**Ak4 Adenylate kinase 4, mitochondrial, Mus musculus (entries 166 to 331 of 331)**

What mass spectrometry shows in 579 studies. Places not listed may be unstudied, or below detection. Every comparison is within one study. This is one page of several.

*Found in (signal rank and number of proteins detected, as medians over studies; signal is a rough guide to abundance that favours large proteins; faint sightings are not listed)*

- lung — no. 4200 of 8400 (5 studies, 2000 to 6000)
- testis — no. 4200 of 8400 (3 studies, 4100 to 5100)
- primary myoblasts — no. 3600 of 6000 (1 study)
- MEF cells — no. 3400 of 5100 (1 study)
- pancreatic epithelial cells — no. 3500 of 5400 (1 study)
- colon — no. 4600 of 8800 (3 studies, 3500 to 5800)
- large intestine — no. 4200 of 7300 (1 study)
- embryo head — no. 4300 of 7400 (1 study)
- colon epithelium (Mus musculus with Citrobacter rodentium) — no. 4000 of 6300 (1 study)
- N9 microglia — no. 4000 of 6300 (1 study)
- bEnd.3 cells — no. 3700 of 5600 (1 study)
- bone marrow inflammatory monocytes — no. 4100 of 6700 (1 study)
- subcutaneous adipose tissue — no. 5300 of 8700 (1 study)
- primary neurons — no. 5500 of 9200 (1 study)
- visceral adipose tissue — no. 5400 of 8700 (1 study)
- spinal cord macrophages — no. 5600 of 8400 (1 study)

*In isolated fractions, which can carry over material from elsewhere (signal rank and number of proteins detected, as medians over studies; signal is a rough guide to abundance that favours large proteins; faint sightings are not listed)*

- kidney, nuclear extract — no. 16 of 7200 (1 study)
- kidney, mitochondria — no. 96 of 1600 (1 study)
- liver, nuclear extract — no. 260 of 6500 (1 study)
- kidney tubular epithelial cells, mitochondria — no. 230 of 1400 (1 study)
- kidney, extracted fraction — no. 300 of 2300 (1 study)
- hippocampus, P2 membrane fraction — no. 380 of 2900 (1 study)
- mesothelial cells, membranes — no. 570 of 6000 (1 study)
- heart, mitochondria — no. 280 of 1300 (5 studies, 220 to 400)
- hippocampus, synaptosomes — no. 540 of 4800 (5 studies, 270 to 1000)
- brain, mitochondria — no. 400 of 2400 (3 studies, 320 to 460)
- liver, pericentric heterochromatin — no. 420 of 2100 (1 study)
- liver, mitochondria — no. 400 of 1800 (6 studies, 330 to 450)
- small intestinal epithelial cells, membranes — no. 780 of 6400 (1 study)
- synaptosomes — no. 560 of 3000 (1 study)
- brain, pericentric heterochromatin — no. 550 of 2800 (1 study)
- brown adipocytes, mitochondria — no. 660 of 3200 (1 study)
- heart, membranes — no. 740 of 3800 (2 studies, 680 to 800)
- cerebral cortex, synaptosomes — no. 970 of 6400 (2 studies, 740 to 1200)
- brain, membranes — no. 590 of 2300 (2 studies, 240 to 940)
- striatum, synaptic membranes — no. 660 of 2400 (1 study)
- liver, cytoplasm — no. 1200 of 6600 (1 study)
- cerebral cortex, synaptoneurosomes — no. 1100 of 5500 (2 studies, 470 to 1800)
- brain, synaptic vesicles — no. 880 of 3100 (1 study)
- liver, membranes — no. 930 of 3500 (1 study)
- retina, membranes — no. 1000 of 4200 (1 study)
- cortical neuron soma, soma — no. 1200 of 5800 (1 study)
- hippocampus, cytosol — no. 1400 of 7800 (1 study)
- bone marrow, membranes — no. 1800 of 8900 (1 study)
- inferior colliculus, synaptosome-enriched P2 fraction — no. 1300 of 4700 (1 study)
- heart left ventricle, soluble fraction — no. 1500 of 5500 (1 study)
- striatum, synaptosomes — no. 1800 of 7800 (1 study)
- cerebral cortex, cytosol — no. 2100 of 8200 (1 study)
- brain microvessels, microvascular fragments — no. 2500 of 9100 (1 study)

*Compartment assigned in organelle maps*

- mitochondrion — cortical neurons, kidney, liver, E14TG2a cells, RAW264.7 cells

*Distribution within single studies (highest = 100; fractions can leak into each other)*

- left ventricle 100, right ventricle 95, right atrium 20, left atrium 18
- kidney 100, liver 23, brain 23
- kidney 100, lung 1
- BV-2 cells 100, microglia 8, cultured microglia 4
- kidney 100, liver 33, brain 27
- kidney 100, brain 55, heart 54, liver 31, down to large intestine 6
- dorsal spinal cord 100, paw skin 10, sciatic nerve 8, dorsal root ganglion 6
- fractions of 4T1 cells: blebbisomes 100, motile vesicles 22, 2800 g pellet 19, large extracellular vesicles 12, down to small extracellular vesicles 3

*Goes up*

- TLR9 ligand added vs none, in wild-type B cells stimulated with anti-IgM and anti-CD40, in splenic CD23+ B cells from mice, purified and stimulated in vitro: 3.5× (n=4)
- TLR9 ligand added vs none, in Rock1 knockout B cells stimulated with anti-IgM and anti-CD40, in splenic CD23+ B cells from mice, purified and stimulated in vitro: 5.1× (n=4)
- anti-CD40 + IL-4 (40 h) vs naive, in B cells purified from lymph nodes of adult C57BL/6 mice: quantified only in CD40 + IL-4 (n=3)
- anti-IgM + anti-CD40 (40 h) vs naive, in B cells purified from lymph nodes of adult C57BL/6 mice: quantified only in IgM + CD40 (n=3)
- anti-IgM + anti-CD40 + IL-4 (40 h) vs naive, in B cells purified from lymph nodes of adult C57BL/6 mice: quantified only in IgM + CD40 + IL-4 (n=3)
- anti-IgM + IL-4 (40 h) vs naive, in B cells purified from lymph nodes of adult C57BL/6 mice: quantified only in IgM + IL-4 (n=3)
- voluntary wheel running vs sedentary, male mice at ZT4, in biceps femoris muscle of young mice: 2.5× (n=3)
- voluntary wheel running vs sedentary, male mice at ZT16, in biceps femoris muscle of young mice: 1.9× (n=3)
- 4 weeks vs 1 week of age, in brain of C57BL/6J mice: 5.2× (n=9)
- high-fat diet vs normal chow diet, in interscapular brown adipose tissue of mice: 1.7× (n=4)
- CD3/CD28 stimulation for 48 h vs not stimulated, Foxk1 knockout, in CD8+ T cells from wild-type mice: quantified only in KO 48 h (n=4)
- germ-free vs conventional microbiota, in cecum of adult female C57BL/6J mice: 5.7× (n=7)
- insulin glargine vs vehicle, in Atm knockout, in cerebellum of adult mice: 1.6× (n=3)
- epithelial Dhps deletion vs floxed control, both infected with Citrobacter rodentium, in isolated colonic epithelial cells of mice: 7.5× (n=3)
- wild-type C. rodentium-attached cells (6 dpi) vs uninfected, in EpCAM+ colonic epithelial cells sorted from distal colon of C57BL/6 mice: 4.5× (n=3)
- CRM12 C. rodentium-attached cells (6 dpi) vs uninfected, in EpCAM+ colonic epithelial cells sorted from distal colon of C57BL/6 mice: 2.9× (n=3)
- C. rodentium-attached vs non-attached cells, wild-type infection at 6 dpi, in EpCAM+ colonic epithelial cells sorted from distal colon of C57BL/6 mice: 2.1× (n=3)
- C. rodentium-attached vs non-attached cells, CRM12 infection at 6 dpi, in EpCAM+ colonic epithelial cells sorted from distal colon of C57BL/6 mice: 1.4× (n=3)
- CYLD-deficient vs wild-type, day 4 of reprogramming, in mouse embryonic fibroblasts and early iPSC colonies during reprogramming with Yamanaka factors: 2.6× (n=3)
- day 3 vs day 0 of reprogramming, CYLD-deficient, in mouse embryonic fibroblasts and early iPSC colonies during reprogramming with Yamanaka factors: 15× (n=3)
- 2i + LIF medium vs serum + LIF medium, in 46C mouse embryonic stem cells: 2.5× (n=2)
- hypoxia (2% O2, 48 h) vs normoxia (20% O2), in mouse E14 embryonic stem cells cultured without feeders: 2.6× (n=2)
- muscle-specific Taz knockout vs wild type, both on high-fat control diet, in gastrocnemius muscle of adult male mice: 1.6× (n=5)
- Ssbp1 knockout vs control, in ultrapure mitochondria isolated from hearts of 17-week-old mice: 1.3× (n=5)
- transfected Kdo2-lipid A (1 ng/mL, 24 h) vs untreated, in immortalized bone-marrow-derived macrophages from mice: 1.9× (n=3)
- wild-type Citrobacter rodentium infection vs uninfected, in intestinal epithelial cells isolated from the colon of mice: 1.9× (n=2)
- 4 weeks vs 1 week of age, in kidney of C57BL/6J mice: 9.5× (n=10)
- DEN-induced tumor vs saline-treated liver, in mitochondria isolated from liver of adult C3H/HeJ mice: 2.3× (n=8)
- DEN-induced tumor vs nontumor tissue of DEN-treated mice, in mitochondria isolated from liver of adult C3H/HeJ mice: 1.7× (n=9)
- NPLC0393 vs no NPLC0393, both with CCl4, in liver of male C57BL/6 mice: 1.3× (n=3)
- osmotic stress (sucrose 450 mosm/L, 24 h) vs control medium, both mock transfected, in mouse embryonic fibroblast (MEF) cells: 3.3× (n=5)
- osmotic stress (sucrose 450 mosm/L, 24 h) vs control medium, both Bpgm knockdown, in mouse embryonic fibroblast (MEF) cells: 2.5× (n=5)
- APP NL-G-F knock-in vs wild type, 12 months old, in CD11b-positive microglia isolated from cerebrum of mice: 2.3× (n=3)
- rd10 (vehicle-treated) vs normal C57BL/6J, in neural retina of mice at postnatal day 18: 1.5× (n=4)
- anoxia vs normoxia, both in soft collagen matrix, in NIH 3T3 mouse fibroblasts embedded in 3D collagen type I matrices: 1.7× (n=3)
- postnatal day 5 vs day 2, in oocytes isolated from mouse ovaries: 2× (n=6)
- IFN-γ activation vs resting, in phagosomes isolated from RAW264.7 mouse macrophages: 12× (n=3)
- cold (5 °C) vs thermoneutral (30 °C), 3 weeks, in subcutaneous white adipose tissue of male C57BL/6J mice: 3.1× (n=5)
- NHWD870 (4 mg/kg, 3 weeks) vs untreated, in testis of six-week-old male C57 mice: 1.3× (n=3)

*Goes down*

- mTOR inhibitor (5 days) vs normal E4.5, in single pre-implantation mouse embryos: 1.9× (n=4)
- Compound 27 Elovl1 inhibitor (7 days) vs vehicle, in membrane fraction of bone marrow cells from INR leukemic mice co-cultured with bone marrow endothelial cells: 8.2× (n=3)
- Zbed6 knockout vs wild type, in C2C12 mouse myoblast cells: 7.3×
- Usp30 knockout vs wild type, IL-2 maintained, in in vitro activated cytotoxic T lymphocytes from mouse, maintained in IL-2: 4.6× (n=4)
- Usp30 knockout vs wild type, both restimulated with anti-CD3 for 4.5 h, in in vitro activated cytotoxic T lymphocytes from mouse, maintained in IL-2: 5.4× (n=4)
- Usp30 knockout vs wild type, both restimulated with anti-CD3 for 4.5 h plus cycloheximide, in in vitro activated cytotoxic T lymphocytes from mouse, maintained in IL-2: 5.1× (n=4)
- oxaliplatin (50 uM, 48 h) vs vehicle, in cultured dorsal root ganglion explants of adult wild-type mice: 1.7× (n=4)
- 48 h of epiblast-like cell induction vs untreated, in mouse embryonic stem cells (E14TG2a) differentiated towards epiblast-like cells: 4× (n=4)
- 72 h of epiblast-like cell induction vs untreated, in mouse embryonic stem cells (E14TG2a) differentiated towards epiblast-like cells: 6× (n=4)
- serum/LIF steady state vs 2iL ground state, in mouse E14Tg2a embryonic stem cells: 6.8× (n=3)
- epiblast-like stem cells (72 h) vs 2iL ground state, in mouse E14Tg2a embryonic stem cells: 7× (n=3)
- 2iL to serum/LIF for 3 days vs 2iL, in mouse E14Tg2a embryonic stem cells: 3.2× (n=3)
- 2iL to serum/LIF for 7 days vs 2iL, in mouse E14Tg2a embryonic stem cells: 2.6× (n=3)
- CHIR99021 only (PD0325901 withdrawn) for 1 day vs 2iL, in mouse E14Tg2a embryonic stem cells: 1.9× (n=3)
- epiblast-like cells (48 h differentiation) vs naive embryonic stem cells, both wild type, in epiblast-like cells differentiated for 48 h from mouse J1 embryonic stem cells vs naive mouse J1 embryonic stem cells cultured in 2i/LIF: 4.3× (n=3)
- 48 h vs 0 h, in mouse embryonic stem cell-derived gastruloids: 2.5× (n=3)
- 72 h vs 0 h, in mouse embryonic stem cell-derived gastruloids: 4× (n=3)
- 96 h vs 0 h, in mouse embryonic stem cell-derived gastruloids: 2.8× (n=3)
- 120 h vs 0 h, in mouse embryonic stem cell-derived gastruloids: 1.5× (n=3)
- Bud23 knockout (Mck-Cre) vs Cre-negative littermate control, in hearts of 26-day-old Bud23 fl/fl mice: 1.7× (n=3)
- Lrpprc knockout vs control at 7 weeks of age, in Percoll-purified mitochondria from hearts of mice: 1.6× (n=4)
- AAV wild-type Rbm20 vs PBS, in wild-type mice, in hearts of mice: 1.6× (n=4)
- Rbm20-R636Q homozygous (DCM) vs wild type, both given PBS, in hearts of mice: 2.1× (n=4)
- Rbm20 P635L knock-in vs wild type, in NP-40 soluble fraction of left ventricles of 14-17 week old mice: 1.3× (n=6)
- Rbm20 R636Q knock-in vs wild type, in NP-40 soluble fraction of left ventricles of 14-17 week old mice: 1.4× (n=6)
- hymeglusin vs untreated control, in mouse small intestinal organoids grown in culture: 11× (n=3)
- unilateral ureteral obstruction vs sham operation, in kidney of adult mice: 14× (n=5)
- liver-specific Uox knockout vs control, in kidney of mice with hepatocyte-specific Uox deletion and control mice: 1.5× (n=6)
- Slc33a1 knockout with empty vector vs Slc33a1 cDNA add-back, in Slc33a1 knockout KPK mouse lung cancer cells: 1.7× (n=3)
- SEKI melanoma xenograft cachexia vs tumour-free controls, females, in liver of BALB/c nude mice: 1.4× (n=2)
- HPRT1 DsiRNA lipid nanoparticles vs no lipid nanoparticles, wild type, in liver of mice: 1.6× (n=3)
- high-fat diet vs normal chow diet, in liver of adult male C57BL/6J mice: 1.7× (n=2)
- hepatocyte Tsc1 knockout vs wild type, in livers of adult female mice after 24 h fasting: 1.4× (n=4)
- hepatocyte Tsc1 knockout with RagA GTP vs wild type, in livers of adult female mice after 24 h fasting: 1.4× (n=4)
- hepatocyte-specific Atg7 knockout vs control, in cytoplasmic fraction of livers from 3-month-old C57BL/6 mice: 1.8×
- hepatocyte Atg7 knockout with p62 S351A vs control, in cytoplasmic fraction of livers from 3-month-old C57BL/6 mice: 2.3×
- hepatocyte Atg7 knockout with p62 T352A vs control, in cytoplasmic fraction of livers from 3-month-old C57BL/6 mice: 2.1×
- bleomycin-induced fibrosis at day 28 vs healthy day 0, in lung tissue of mice: 2× (n=4)
- 32 °C vs 37 °C, both in 350 mOsm/l medium, in quiescent primary lung fibroblasts from mice, grown to confluence in culture: 1.3× (n=2)
- Tmed6 knockdown vs control, in mouse MIN6 pancreatic beta-cells: 5.9× (n=4)
- valinomycin vs vehicle, in mouse NIH-3T3 fibroblasts: 2.8× (n=3)
- cycloheximide vs control, in mouse NIH/3T3 fibroblasts: 1.7× (n=4)
- Pkp2 conditional knockout vs control, in right ventricle of mice: 1.6× (n=5)
- glutamatergic neuron-specific Fbxo7 knockout vs wild type, in synaptic membrane fraction from striatum of mice: 1.6× (n=3)

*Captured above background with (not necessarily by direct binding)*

- 10 µM sterculic acid vs vehicle, both after 100 ng/mL LPS for 24 h, in streptavidin pull-downs of biotin-tetrazine clicked proteins from mouse DC2.4 dendritic cells: 2× (n=3)
- SSBP1 antibody vs PABPC1 antibody, in antibody-guided proximity-labeling pull-downs from mouse RAW264.7 macrophage cells: 3.6× (n=3)

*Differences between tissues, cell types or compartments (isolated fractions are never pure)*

- MoVes vs small EVs, in extracellular vesicles from mouse 4T1 breast cancer cells: 7.5× higher (n=3)
- MoVes vs large EVs, in extracellular vesicles from mouse 4T1 breast cancer cells: 1.7× higher (n=3)
- cerebellum vs hippocampus, males, in Mus musculus synaptic membranes: 3.6× higher (n=4)
- dentate gyrus granule cells vs CA pyramidal cells, in Mus musculus: 1.9× lower (n=2)
- distal vs proximal colon epithelium, in Mus musculus: 1.6× lower (n=4)
- dorsal spinal cord vs dorsal root ganglia, in Mus musculus: 16× higher (n=6)
- BFP-positive vs reporter-negative cells, in FACS-sorted cells from mouse embryonic stem cell-derived gastruloids: 1.7× higher (n=3)
- heart vs skeletal muscle mitochondria, fed, in Mus musculus mitochondria: 3.9× higher (n=5)
- hippocampus vs cerebral cortex, in Mus musculus: 1.5× higher (n=16)
- kidney vs brain, in Mus musculus: 4.3× higher (n=2)
- kidney vs brain, in Mus musculus: 3.6× higher (n=2)
- kidney vs liver, ZT4, in Mus musculus nuclear extract: 7.2× higher (n=3)
- kidney vs liver, ZT7, in Mus musculus nuclear extract: 5.5× higher (n=3)
- kidney vs liver, ZT10, in Mus musculus nuclear extract: 4.7× higher (n=3)
- left atrium vs left ventricle, in heart tissue of mice: 5.2× lower (n=3)
- lobule layer 8 vs lobule layer 1, in hepatocytes sorted by CD73 and E-cadherin from mouse liver: 9.5× higher (n=5)
- lung vs kidney, in Mus musculus: 340× lower (n=3)
- lung vs liver, ZT7, in Mus musculus nuclear extract: 17× lower (n=3)
- lung vs liver, ZT10, in Mus musculus nuclear extract: 16× lower (n=3)
- nucleus vs whole cell input, in mouse neural stem cells: 1.6× lower (n=4)
- outer nuclear layer vs photoreceptor segments, in control mice, in Mus musculus: 7.7× lower (n=6)
- right atrium vs right ventricle, in heart tissue of mice: 4.3× lower (n=3)
- epithelial cell-enriched fraction vs whole jejunum tissue, in Mus musculus: 2.5× lower (n=9)